**RHTO_00423 (Uncharacterized protein) in Rhodotorula toruloides**

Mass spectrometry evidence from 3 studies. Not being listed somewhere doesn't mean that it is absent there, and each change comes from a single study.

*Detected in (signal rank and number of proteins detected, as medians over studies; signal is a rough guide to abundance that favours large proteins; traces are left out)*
* cultured cells: rank 950 of 2800 (3 studies, 700 to 1800)

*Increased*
* Rhodotorula toruloides cells grown on xylose in batch bioreactors | 120 h stationary phase vs 48 h exponential phase | 2.1× (n=3)
* Rhodotorula toruloides cells grown on xylose in batch bioreactors | 168 h late stationary phase vs 48 h exponential phase | 3.2× (n=3)

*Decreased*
* Rhodotorula toruloides cells grown on xylose in batch bioreactors | adapted strain with 20 mmol/L H2O2 (171 h) vs parental strain without H2O2 (168 h), both in late stationary phase | 2.3× (n=3)